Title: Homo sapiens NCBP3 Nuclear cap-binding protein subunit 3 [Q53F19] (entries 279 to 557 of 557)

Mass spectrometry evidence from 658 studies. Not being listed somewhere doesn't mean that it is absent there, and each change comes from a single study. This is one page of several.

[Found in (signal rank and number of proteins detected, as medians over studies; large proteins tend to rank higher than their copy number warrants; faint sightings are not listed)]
Huh7 cells (Homo sapiens with SARS coronavirus) | #3400 of 6500 (1 study)
DKFZ-BT40 cells | #3200 of 5600 (1 study)
RH36 cells | #2700 of 4300 (1 study)
iPSC-derived astrocytes (Homo sapiens with JC polyomavirus) | #3700 of 7600 (1 study)
NBL-S cells | #2600 of 3900 (1 study)
mammary epithelial and breast cancer cell lines | #2800 of 4300 (1 study)
naive T cells | #3100 of 5400 (1 study)
PLB-985 cells | #3300 of 5900 (1 study)
HPAF-II cells | #3000 of 4900 (1 study)
Ramos cells | #3200 of 5500 (2 studies, 3000 to 3300)
AMO-1 cells | #3100 of 5300 (1 study)
osteoblasts | #3600 of 7100 (1 study)
cultured breast cell line | #3600 of 6900 (1 study)
ovarian tumor | #3700 of 7300 (1 study)
kidney endothelial cells | #4000 of 8500 (1 study)
OCI-AML5 cells | #3300 of 5900 (1 study)
A549-ACE2 cells (Homo sapiens with Severe acute respiratory syndrome-related coronavirus) | #3000 of 4800 (1 study)
lung | #4000 of 8800 (3 studies, 3200 to 4600)
D283 Med cells | #4200 of 9600 (1 study)
colorectal tumor | #3900 of 8000 (2 studies, 2600 to 5100)
liver | #3400 of 6200 (2 studies, 2500 to 4300)
RPMI-8226 cells | #3400 of 6200 (2 studies, 3300 to 3600)
H460 cells | #3500 of 6500 (1 study)
UT-7 cells | #3300 of 5900 (1 study)
MEG-01 cells | #3700 of 7300 (2 studies, 3000 to 4500)
hTERT RPE-1 cells | #3900 of 7800 (2 studies, 3400 to 4300)
SD-1 cells | #3300 of 5700 (1 study)
PSN1 cells | #4100 of 8900 (1 study)
MEL202 R625G-DEG cells | #3900 of 7900 (1 study)
foreskin fibroblasts | #3700 of 7200 (1 study)
PEO1 cells | #3500 of 6300 (1 study)
AGS cells | #3200 of 5300 (3 studies, 3100 to 3400)
lung endothelial cells | #4100 of 8500 (1 study)
blood neutrophils | #3000 of 4500 (3 studies, 2800 to 3400)
RD cells | #3900 of 7700 (2 studies, 2700 to 5000)
cultured adipocytes | #3400 of 6000 (1 study)
VL-17A cells | #3500 of 6100 (1 study)
aortic endothelial cells | #4100 of 8600 (1 study)
iPSC-derived cortical neurons | #3300 of 5500 (2 studies, 3200 to 3300)
SUM159PT cells | #3400 of 6000 (4 studies, 2400 to 4600)
lung tumor | #3700 of 6800 (2 studies, 3200 to 4100)
K029A cells | #3600 of 6600 (1 study)
BE(2)-C cells | #3800 of 7400 (1 study)
brain endothelial cells | #4100 of 8500 (1 study)
PNT1A cells | #3200 of 5300 (1 study)
telencephalic organoids | #3400 of 5900 (1 study)
cervical squamous cell carcinoma cells | #3600 of 6300 (1 study)
MM6 cells | #3500 of 5900 (1 study)
urothelial cells (Homo sapiens with BK polyomavirus) | #3900 of 7500 (1 study)
urothelial cells | #3900 of 7500 (1 study)
H9 embryonic stem cells | #3000 of 4600 (1 study)
SK-MEL-147 cells | #4000 of 8000 (1 study)
SET-2 cells | #3500 of 5900 (1 study)
renal proximal tubular epithelial cells | #3900 of 7500 (1 study)
acute myeloid leukemia cells | #3000 of 4300 (1 study)
esophagus | #3500 of 5900 (2 studies, 3300 to 3600)
MCF7 and T47D cells | #3900 of 7400 (1 study)
MAST109 cells | #4300 of 8700 (1 study)
NCI-H292 cells | #3500 of 6000 (1 study)
NCI-H929 cells | #4200 of 8500 (1 study)
TIG-3 cells | #3700 of 6700 (1 study)
A549 cells (Homo sapiens with Human adenovirus C serotype 5) | #3400 of 5600 (1 study)
iPSC-derived astrocytes | #3800 of 6900 (3 studies, 3000 to 4300)
CD4+ CAR-T cells | #3300 of 5100 (1 study)
cardiac endothelial cells | #4200 of 8400 (1 study)
KG-1 cells | #3600 of 6000 (1 study)
colon | #3500 of 5600 (2 studies, 2900 to 4100)
pancreas | #3400 of 5400 (2 studies, 2900 to 3900)
KGN cells | #3100 of 4600 (2 studies, 2800 to 3400)
A-498 cells | #4000 of 7400 (1 study)
soleus muscle | #3600 of 5800 (1 study)
memory T cells | #3500 of 5500 (1 study)
renal proximal tubular epithelial cells (Homo sapiens with BK polyomavirus) | #4100 of 7500 (1 study)
colorectal cancer organoids | #3700 of 6200 (1 study)
iPSC-derived microglia | #3800 of 6700 (2 studies, 3300 to 4400)
coronary artery endothelial cells | #3200 of 4800 (2 studies, 3200 to 3300)
T2 cells | #3200 of 4700 (1 study)
NCI-H660 cells | #4600 of 9500 (1 study)
vertebra bone marrow | #3500 of 5400 (1 study)
SKM-1 cells | #3700 of 6000 (1 study)
skin fibroblasts | #3600 of 5700 (3 studies, 2700 to 5100)
lymphoma cell lines | #4500 of 9100 (1 study)
SK-N-BE(2) cells | #3900 of 6600 (2 studies, 2800 to 5000)
ERα-CALUX cells | #3300 of 4700 (1 study)
KG-1a cells | #3700 of 6000 (1 study)
HUVEC | #3900 of 6500 (5 studies, 3000 to 4600)
aortic smooth muscle cells | #3500 of 5300 (1 study)
liver endothelial cells | #4400 of 8400 (1 study)
HPNE cells | #3400 of 4900 (1 study)
kidney tubules | #3400 of 5000 (1 study)
MFM223 and MDA-MB-231 cells | #4000 of 6900 (1 study)
pleura | #3600 of 5500 (1 study)
Calu-3 cells (Homo sapiens with Severe acute respiratory syndrome coronavirus 2) | #4200 of 7400 (3 studies, 3200 to 4300)
OVCAR-3 cells | #4500 of 8700 (2 studies, 4100 to 4900)
GAMG cells | #4100 of 7000 (2 studies, 3900 to 4200)
hepatocytes | #3500 of 5200 (1 study)
Mast97 cells | #4600 of 8700 (1 study)
HFFF-TERT fibroblasts (Homo sapiens with human cytomegalovirus) | #3700 of 5800 (1 study)
cancer-associated fibroblasts | #4000 of 6700 (2 studies, 3300 to 4700)
iPSC-derived macrophages | #4200 of 7200 (2 studies, 3600 to 4800)
liver sinusoidal endothelial cells | #4100 of 6800 (1 study)
glioblastoma cells | #4200 of 7200 (1 study)
dermal fibroblasts | #3900 of 6200 (4 studies, 3600 to 4800)
kidney tubulointerstitium | #4100 of 6800 (1 study)
H441 cells | #4300 of 7600 (3 studies, 1400 to 4400)
IGROV1 cells | #3600 of 5200 (1 study)
blood outgrowth endothelial cells | #4600 of 8300 (1 study)
pancreatic islets | #4200 of 6900 (1 study)
pericytes (Homo sapiens with Severe acute respiratory syndrome coronavirus 2) | #4200 of 6500 (1 study)
OV81.2 cells | #4400 of 7200 (1 study)
ME-1 cells | #4000 of 5800 (1 study)
pericytes (Homo sapiens with Human immunodeficiency virus 1 with Severe acute respiratory syndrome coronavirus 2) | #4300 of 6500 (1 study)
metastatic pancreatic ductal adenocarcinoma tumor | #4400 of 7000 (1 study)
skin organoid epidermis | #4500 of 7100 (1 study)
prostate cancer organoids | #4500 of 7100 (1 study)
Ewing sarcoma cells | #4600 of 7300 (1 study)
fibroblasts (Homo sapiens with human cytomegalovirus) | #4400 of 6600 (1 study)
valve interstitial cells | #4800 of 7600 (1 study)
cholangiocytes | #4700 of 7500 (1 study)
lentoid bodies | #5100 of 8700 (1 study)
enteroids | #4400 of 6300 (1 study)
midbrain organoids | #4400 of 6300 (1 study)
melanoma | #4800 of 7400 (2 studies, 4700 to 4800)
placenta barrier model | #4600 of 7000 (1 study)
WM239A cells | #4700 of 7200 (1 study)
transplanted colon organoids | #4600 of 6700 (1 study)
KCNR cells | #5200 of 8700 (1 study)
LX-2 cells | #4800 of 7300 (2 studies, 4800 to 4900)
GSC456 glioblastoma stem cells | #4800 of 7000 (1 study)
head and neck squamous cell carcinoma tumor | #5700 of 9200 (1 study)
HMy2.C1R cells | #5300 of 7700 (1 study)

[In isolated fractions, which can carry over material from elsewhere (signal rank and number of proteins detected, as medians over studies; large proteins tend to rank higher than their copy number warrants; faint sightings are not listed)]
iPSC-derived cardiac fibroblast matrix, decellularized extracellular matrix | #360 of 5700 (1 study)
Huh7 cells, nucleus | #410 of 4200 (1 study)
HEK293 cells, polysome fractions 11-20 | #340 of 2300 (1 study)
RPE1 cells, chromatin | #530 of 4600 (1 study)
HEK293 cells, chromatin | #550 of 4500 (1 study)
HEK293F cells, nucleus | #720 of 5100 (1 study)
HEK293T cells, microsomes | #790 of 5600 (1 study)
U2OS cells, chromatin | #710 of 3600 (2 studies, 560 to 850)
foreskin fibroblasts, nucleus | #820 of 4500 (1 study)
HEK293 cells, polysome fractions 9-10 | #740 of 2900 (1 study)
fibroblasts, nucleus (Homo sapiens with Murine respirovirus) | #1400 of 6600 (1 study)
fibroblasts, nucleus | #1400 of 6600 (1 study)

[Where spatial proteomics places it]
nucleus | U2OS cells, NCI-H1568 cells, NCI-H1975 cells, NCI-H2009 cells, Flp-In 293 cells, liver, HEK293 cells, SGBS adipocytes, SGBS preadipocytes

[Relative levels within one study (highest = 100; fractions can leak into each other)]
foreskin fibroblasts 100, embryoid bodies 64, embryonic stem cells 54
OCI-AML3 cells 100, OCI-AML2 cells 94, ML-2 cells 82, SIG-M5 cells 76, down to ME-1 cells 32
KYSE-270 cells 100, SU.86.86 cells 84, COR-L24 cells 52, TT cells 46
MCF7 cells 100, BLM cells 91, NCI-H2030 cells 86, Jurkat cells 80, down to A431 cells 44
PANC-1 cells 100, AsPC-1 cells 74, HPAC cells 26, MIA PaCa-2 cells 20, down to Panc 10.05 cells 5
PH5CM-LTb1 cells 100, PH5CH-LTm cells 90, PH5CH cells 77, HepG2 cells 69, down to PLC/PRF/5 cells 40
fractions of neural stem cells: nucleus 100, whole 23, cytosol 16
fractions of HEK293T cells: REEP5-positive ER membrane vesicles 100, microsomes 41, whole 24

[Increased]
human A549 lung adenocarcinoma cells pre-treated with interferon alpha; RTCB knockout vs non-targeting control, both pre-treated with interferon alpha: quantified only in RTCB KO (n=4)
primary human brain astrocytes cultured from healthy cortical tissue; HIV-1 and SARS-CoV-2 co-infection vs mock: 1.4× (n=3)
human BT-549 breast cancer cells vs human MCF-10A breast epithelial cells; BT-549 triple-negative breast cancer cells vs non-tumorigenic MCF-10A cells: 2× (n=9)
human cerebral organoids derived from stem cells; day 25 vs day 0 of differentiation: 1.4× (n=4)
human HFF-1 foreskin fibroblasts; HCMV infection (72 h) vs mock, in ZAP knockout cells: 1.7× (n=4)
human HT-29 colorectal adenocarcinoma cells; 50 µM mitragynine (24 h) vs DMSO vehicle: 1.6× (n=5)
H9 human embryonic stem cells differentiating into induced neurons by NGN2 induction; day 6 vs day 0 of neuronal differentiation: 1.4× (n=2)
H9 human embryonic stem cells differentiating into induced neurons by NGN2 induction; day 12 vs day 0 of neuronal differentiation: 1.3× (n=2)
human induced pluripotent stem cells 201B7 vs human dermal fibroblasts HDF1388 in culture; iPSC 201B7 vs parental dermal fibroblasts: 1.6× (n=3)
human NGN3-inducible iPSC-derived neurons (NGN3m line) differentiated in culture; day 5 vs day 0 of doxycycline-induced NGN3 differentiation: 2× (n=3)
human Ff-I01 iPSCs differentiated into hepatocyte-like cells in 2D culture; day 4 of differentiation vs day 0 iPSCs: 1.7× (n=2)
human Ff-I01 iPSCs differentiated into hepatocyte-like cells in 2D culture; day 7 of differentiation vs day 0 iPSCs: 2.5× (n=3)
human Ff-I01 iPSCs differentiated into hepatocyte-like cells in 2D culture; day 9 of differentiation vs day 0 iPSCs: 2.1× (n=3)
human Ff-I01 iPSCs differentiated into hepatocyte-like cells in 2D culture; day 11 of differentiation vs day 0 iPSCs: 1.7× (n=3); this study has 2 more such comparisons
human MDA-MB-231 breast cancer cells vs human MCF-10A breast epithelial cells; MDA-MB-231 triple-negative breast cancer cells vs non-tumorigenic MCF-10A cells: 2.4× (n=9)
in vitro differentiated human SGBS adipocytes; 10 µM TBBPA vs DMSO (8 days): 1.9× (n=4)
human SH-SY5Y neuroblastoma cells; differentiated vs undifferentiated, wild type: 1.5× (n=3)
human SKOV3-IP1 ovarian cancer cells; 500 nM decitabine vs untreated: 2× (n=3)
human WaGa Merkel cell carcinoma cells; TA shRNA knockdown vs no knockdown, both with doxycycline for 9 days: 1.7× (n=3)
human WaGa Merkel cell carcinoma cells; TA shRNA knockdown vs wild type (10 days): 2.2× (n=3)

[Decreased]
primary B cells isolated from human peripheral blood and cultured; EBV infection (4 days) vs uninfected: 1.4× (n=3)
primary B cells isolated from human peripheral blood and cultured; EBV infection (7 days) vs uninfected: 1.4× (n=3)
primary B cells isolated from human peripheral blood and cultured; EBV infection (14 days) vs uninfected: 1.5× (n=3)
primary B cells isolated from human peripheral blood and cultured; EBV infection (28 days) vs uninfected: 1.5× (n=3)
brain microvessels isolated from post-mortem human cortex; development group (neonates and infants) vs children and adults: 4.1× (n=10)
10-week cortical organoids differentiated from human induced pluripotent stem cells vs human induced pluripotent stem cells (UCLiOO017-A-1 line); cortical organoids (IDMA medium) vs undifferentiated iPSCs: 1.7× (n=3)
10-week cortical organoids differentiated from human induced pluripotent stem cells vs human induced pluripotent stem cells (UCLiOO017-A-1 line); cortical organoids (BrainPhys medium) vs undifferentiated iPSCs: 2.5× (n=3)
human FreeStyle 293-F (HEK293) suspension cells; AAV5 triple transfection (72 h) vs mock transfection: 1.8× (n=3)
NP-40-soluble fraction of human IMR90 lung fibroblasts; replicative senescent vs proliferative, both ATP-supplemented: 1.5× (n=4)
human KOLF2.1J iPSCs differentiated into neurons in culture; day 28 of neuronal differentiation vs undifferentiated iPSCs: 1.8× (n=5)
human iPSC-derived (KOLF2.1J) neurons differentiated for 21 days; HSV-1 (MOI 0.1, 5 days) vs mock infection: 1.7× (n=3)
NP-40-soluble proteins of human K562 cells; heat shock (0 h recovery) vs mock shock: 1.7× (n=3)
NP-40-soluble proteins of human K562 cells; heat shock (1 h recovery) vs mock shock: 1.6× (n=3)
NP-40-soluble proteins of human K562 cells; heat shock (2 h recovery) vs mock shock: 1.6× (n=3)
NP-40-soluble proteins of human K562 cells; heat shock (3 h recovery) vs mock shock: 1.5× (n=3)
kidney organoids differentiated from human induced pluripotent stem cells; day 34 vs day 22 of differentiation: 1.6× (n=3)
human MCF7 breast cancer cells; long-term estrogen deprivation vs parental regular medium: 1.7× (n=3)
human MDA-MB-231 breast cancer cells; palbociclib (7 days) vs DMSO, in serum-containing medium: 1.7× (n=2)
human MDA-MB-231 breast cancer cells; palbociclib (7 days) vs DMSO, serum-free medium for the last 24 h: 1.6× (n=3)
human PC3 prostate cancer cells vs human RWPE-1 benign prostate epithelial cells; PC3 prostate cancer cells vs benign RWPE-1 cells, both in MEM: 1.8× (n=3)
laser-microdissected cells from formalin-fixed prostate tissue of a patient with signet ring cell carcinoma; signet ring carcinoma cells vs non-cancerous epithelial cells: 1.7× (n=3)
human ReNcell neural stem cells differentiated into neurons; day 8 vs day 0 of neuronal induction, 2D culture: 1.9× (n=2)
human ReNcell neural stem cells differentiated into neurons; day 18 vs day 0 of neuronal induction, 2D culture: 2.6× (n=2)
human ReNcell neural stem cells differentiated into neurons; day 8 vs day 0 of neuronal induction, 3D culture: 1.6× (n=2)
human ReNcell neural stem cells differentiated into neurons; day 18 vs day 0 of neuronal induction, 3D culture: 1.6× (n=2)
human THP-1 cells; Semliki Forest virus infection vs mock: 5.7× (n=4)
tissue-engineered human veins; reconditioning with whole blood vs decellularized: 1.8× (n=15)
human WI-38 fibroblast cells; aging vs control: 2.2×

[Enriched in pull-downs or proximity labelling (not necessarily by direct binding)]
anti-HA pull-downs from human A549 cells expressing HA-tagged viral proteins; HA-SARS-CoV ORF9b pull-down vs control pull-down: 2.9× (n=4)
streptavidin pull-downs of biotinylated proteins from human A549 cells expressing BRD9-TurboID vs streptavidin pull-downs of biotinylated proteins from human A549 cells expressing mCherry-TurboID; BRD9-TurboID vs mCherry-TurboID control: 8.4× (n=3)
streptavidin pull-downs from human cells expressing miniTurbo-OPTN-GFP; biotin labeling vs no biotin, both after bafilomycin A1 pretreatment: 4.9× (n=4)
anti-GFP pull-downs from human cultured cells; GFP-TAF2-IDR pull-down vs control pull-down: 2.1× (n=4)
BioID streptavidin pull-downs of BirA*-ARGLU1 from human Flp-In T-REx 293 cells vs streptavidin pull-downs of BirA* control from human Flp-In T-REx 293 cells; BirA*-ARGLU1 pull-down vs BirA* alone, both vehicle-treated: quantified only in ARGLU1 vehicle (n=2)
streptavidin BioID pull-downs from human HEK293 T-REx Flp-In cells; BirA*-ALKBH5 pull-down vs BirA* alone: 32× (n=3)
streptavidin BioID pull-downs from human HEK293 T-REx Flp-In cells; BirA*-METTL3 (N-terminal) pull-down vs BirA* alone: 3.1× (n=4)
BioID proximity-labeling pull-downs from human Flp-In T-REx 293 cells; BirA-ADAR1 p110 vs BirA-GFP, untreated: quantified only in p110 untreated (n=3)
BioID proximity-labeling pull-downs from human Flp-In T-REx 293 cells; BirA-ADAR1 p110 vs BirA-GFP, both interferon alpha 2a treated: quantified only in p110 IFN (n=3)
BioID proximity-labeling pull-downs from human Flp-In T-REx 293 cells; BirA-ADAR1 p110 vs BirA-GFP, both poly(I:C) treated: quantified only in p110 poly(I:C) (n=3)
BioID proximity-labeling pull-downs from human Flp-In T-REx 293 cells; BirA-ADAR1 p110 EAA mutant vs BirA-GFP, untreated: quantified only in p110 EAA untreated (n=3); this study has 2 more such comparisons
anti-IGF2BP3 or control IgG immunoprecipitates from human HCT116 cells; anti-IGF2BP3 pull-down vs control IgG, tunicamycin: quantified only in IGF2BP3 tunicamycin (n=3)
proximity-labelled proteins in human Flp-In T-REx 293 UPF3B knockout cells; TurboID-UPF3B wild type vs TurboID control: quantified only in UPF3B wild type (n=3)
APEX proximity-labelling streptavidin pull-downs from human HEK293 cells expressing mu-opioid receptor; EYA4-APEX vs cytosolic APEX: 6.4× (n=3)
streptavidin pull-downs of biotinylated proteins from human HEK293 Flp-In T-REx cells expressing FLAG-TurboID constructs; full-length RNPS1-TurboID vs NLS-TurboID control: quantified only in RNPS1 full-length (n=4)
streptavidin pull-downs of biotinylated proteins from human HEK293 Flp-In T-REx cells expressing FLAG-TurboID constructs; RNPS1 C-terminal deletion-TurboID vs NLS-TurboID control: quantified only in RNPS1 DelC (n=4)
streptavidin pull-downs of biotinylated proteins from human HEK293 Flp-In T-REx cells expressing FLAG-TurboID constructs; RNPS1 RRM-TurboID vs NLS-TurboID control: quantified only in RNPS1 RRM (n=4)
streptavidin pull-downs of biotinylated proteins from human HEK293 Flp-In T-REx cells expressing Myc-UltraID constructs; full-length RNPS1-UltraID vs NLS-UltraID control: quantified only in RNPS1 full-length (n=4)
streptavidin pull-downs from human HEK293 cells; EHMT2-BirA*Flag pull-down vs BirA*Flag alone: quantified only in EHMT2 BioID (n=3)
streptavidin pull-downs from human HEK293 cells; BirA*Flag-tLT330 pull-down vs BirA*Flag alone: 4.4× (n=3)
streptavidin pull-downs from human HEK293 cells; tLT330-BirA*Flag pull-down vs BirA*Flag alone: 3.4× (n=3)
anti-FLAG pull-downs from human HEK-293 cells; full-length MAGOH pull-down vs anti-FLAG control: quantified only in MAGOH full length (n=3)
human 293T cells; organic solvent extraction followed by Ti4+-IMAC capture vs total cell lysate: 35× (n=3)
human 293T cells; organic solvent extraction of cross-linked nucleic acid-protein complexes vs total cell lysate: 7.1× (n=3)
anti-FLAG pull-downs from human HEK293T cells; FLAG-Nup50 (aa 1-120) pull-down vs empty vector: quantified only in FLAG-Nup50 1-120 (n=3)
anti-Flag BAR pull-downs from human MCF7-Tet-Off cells with inducible ERα-Flag; ERα-Flag BAR without doxycycline vs with doxycycline (ERα-Flag silenced): 4.4× (n=3)
anti-GFP pull-downs from human MDA-MB-231 cells expressing SRSF7-GFP vs anti-GFP pull-downs from human MDA-MB-231 cells expressing GFP; SRSF7-GFP pull-down vs GFP alone, both with DMSO-free untreated cells: quantified only in SRSF7-GFP DMSO (n=4)
nucleic acid affinity pull-downs from lysates of human THP-1 cells; 5' cap ssRNA vs 5' hydroxyl ssRNA: quantified only in ssRNA-CAP (n=3)
nucleic acid affinity pull-downs from lysates of human THP-1 cells; 5' cap0 ssRNA vs 5' hydroxyl ssRNA: quantified only in ssRNA-CAP0 (n=3)
nucleic acid affinity pull-downs from lysates of human THP-1 cells; 5' cap1 ssRNA vs 5' hydroxyl ssRNA: quantified only in ssRNA-CAP1 (n=3)
nucleic acid affinity pull-downs from lysates of human THP-1 cells; 5' cap0 dsRNA vs 5' hydroxyl dsRNA: quantified only in dsRNA-CAP0 (n=4)
BioID proximity-labelled proteins from human T-REx HEK293 cells; NS5 BioID vs negative control: 5.6× (n=4)
streptavidin pull-downs from human U2OS Flp-In T-REx cells expressing TurboID fusions, induced with tetracycline for 24 h; TurboID-Δ40p53α pull-down vs TurboID alone: quantified only in Δ40p53α (n=3)

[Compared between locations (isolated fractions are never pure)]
Homo sapiens CD4+ T cells; nucleus vs cytosol, resting cells: 10× higher (n=3)
Homo sapiens; fibroblasts vs iPSCs: 1.4× lower (n=3)
Homo sapiens; foreskin fibroblasts vs H9 embryonic stem cells: 1.9× higher (n=3)
Homo sapiens HEK293F cells; nuclear fraction vs cytoplasmic fraction: quantified only in nucleus input (n=4)
human HEK293T cells expressing cleavable epitope-tagged REEP5; microsomes vs cell lysate: 1.7× higher (n=3)
human HEK293T cells expressing cleavable epitope-tagged SEC61b; microsomes vs cell lysate: 2.1× higher (n=3)
Homo sapiens; HLE cells vs PH5CH hepatocytes: 1.5× lower (n=3)
Homo sapiens iPSC-derived cortical neurons; neurites vs somata, wild-type ZNF804A: 2× lower (n=5)
sorted cells of the IDH1-mutant astrocytoma-derived line LGG275 after growth factor withdrawal; CD44-negative GLAST-negative oligodendrocyte-like cells vs CD44-positive GLAST-positive astrocyte-like cells: 1.9× higher (n=3)
human neural stem cells; nucleus vs whole cell input: 4.1× higher (n=4)
human neural stem cells; nucleus vs cytosol: 6.1× higher (n=4)

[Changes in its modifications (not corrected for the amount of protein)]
S10 phosphorylation (Q53F19): human BL-2 Burkitt lymphoma cells; 30 min anti-IgM stimulation vs unstimulated, both with DMSO solvent: 2.3× higher (n=2)
S25 phosphorylation (Q53F19): human Jurkat T cells; activation for 6 h vs unstimulated: 2.1× lower (n=3)
S25 phosphorylation (Q53F19): differentiated human SGBS adipocytes at day 12; 2 µM rosiglitazone vs solvent control: 2× higher (n=4)
S25 phosphorylation (Q53F19): differentiated human SGBS adipocytes at day 12 vs human SGBS preadipocytes; differentiated adipocytes (solvent) vs preadipocytes: 2.7× lower (n=4)
S25 phosphorylation (Q53F19): human skin-derived mast cells cultured from skin; SCF (8 min) vs untreated: 1.8× higher (n=3)
S25 phosphorylation (Q53F19): human skin-derived mast cells cultured from skin; SCF (30 min) vs untreated: 2.4× higher (n=3)
S25 phosphorylation (Q53F19): human skin-derived mast cells cultured from foreskin tissue; SCF (8 min) vs untreated: 1.8× higher (n=3)
S25 phosphorylation (Q53F19): human skin-derived mast cells cultured from foreskin tissue; SCF (30 min) vs untreated: 2.4× higher (n=3)
S25 phosphorylation (Q53F19): human SW-480 colorectal adenocarcinoma cells; LB-100 (4 µM, 12 h) vs untreated: 1.6× lower (n=4)
S298 phosphorylation (Q53F19): human retinal pigment epithelial cells; okadaic acid vs untreated: 5.2× higher (n=3)
S412 phosphorylation (Q53F19): human PANC-1 pancreatic carcinoma cells; vvDD-IL2 vaccinia virus infection vs mock: 1.4× lower (n=4)
S415 phosphorylation (Q53F19): human cardiac myocytes (HCM) in culture; 10% serum (10 min) vs untreated: 1.5× lower (n=4)
S415 phosphorylation (Q53F19): human foreskin fibroblast HFF-1 cells; monkeypox virus infection (12 h) vs mock: quantified only in mock 12 h (n=5)
S415 phosphorylation (Q53F19): human Jurkat T cells; activation for 6 h vs unstimulated: 2.8× higher (n=3)
S415 phosphorylation (Q53F19): human Jurkat T cells; activation for 18 h vs unstimulated: 2.2× higher (n=3)
S415 phosphorylation (Q53F19): human MIA PaCa-2 pancreatic cancer cells; MRTX1257 (24 h) vs DMSO: 1.3× lower (n=4)
S415 phosphorylation (Q53F19): human RPE1 epithelial cells; DYRK1B-SFB overexpression (doxycycline, 36 h) vs DYRK1B control line: 2.6× lower (n=2)
S415 phosphorylation (Q53F19): human RPE-1 retinal pigment epithelial cells; DYRK1A(WT)-SFB overexpression vs parental: 1.9× lower (n=4)
S415 phosphorylation (Q53F19): human RPE-1 retinal pigment epithelial cells; kinase-dead DYRK1A(K188R)-SFB vs wild-type DYRK1A-SFB overexpression: 1.8× higher (n=4)
S415 phosphorylation (Q53F19): human SW-480 colorectal adenocarcinoma cells; LB-100 (4 µM, 12 h) vs untreated: 1.5× lower (n=4)
S444 phosphorylation (Q53F19): human retinal pigment epithelial cells; USP7 inhibitor (2 h) vs untreated: 1.3× higher (n=3)
S444 phosphorylation (Q53F19): human retinal pigment epithelial cells; USP7 inhibitor (4 h) vs untreated: 1.8× higher (n=2)
S444 phosphorylation (Q53F19): human retinal pigment epithelial cells; okadaic acid vs untreated: 3.9× higher (n=3)
S446 phosphorylation (Q53F19): human retinal pigment epithelial cells; USP7 inhibitor (4 h) vs untreated: 1.9× higher (n=2)
S446 phosphorylation (Q53F19): human retinal pigment epithelial cells; okadaic acid vs untreated: 4× higher (n=3)
S500 phosphorylation (Q53F19): human retinal pigment epithelial cells; okadaic acid vs untreated: 1.3× lower (n=3)
S500 phosphorylation (Q53F19): human pluripotent stem cells differentiating into cerebral organoids; 8 days vs 0 min of differentiation: 1.3× higher (n=4)
S530 phosphorylation (Q53F19): human retinal pigment epithelial cells; USP7 inhibitor (2 h) vs untreated: 1.8× higher (n=3)
S530 phosphorylation (Q53F19): human retinal pigment epithelial cells; USP7 inhibitor (4 h) vs untreated: 2.3× higher (n=2)
S530 phosphorylation (Q53F19): human retinal pigment epithelial cells; okadaic acid vs untreated: 2.2× higher (n=3)
S530 phosphorylation (Q53F19): human RPE1 epithelial cells; DYRK1B-SFB overexpression (doxycycline, 36 h) vs DYRK1B control line: 1.8× higher (n=2)
S73 phosphorylation (Q53F19): human ML-1 cells; 10% serum (10 min) vs untreated: 4.7× higher (n=4)
T413 phosphorylation (Q53F19): human HepG2 cells; 10% serum (10 min) vs untreated: 9.8× lower (n=4)
T413 phosphorylation (Q53F19): human pancreatic ductal adenocarcinoma cells; copanlisib (24 h) vs vehicle control (24 h): 2.8× lower (n=3)
T413 phosphorylation (Q53F19): human pancreatic ductal adenocarcinoma cells; copanlisib plus subasumstat (24 h) vs vehicle control (24 h): 2.3× lower (n=3)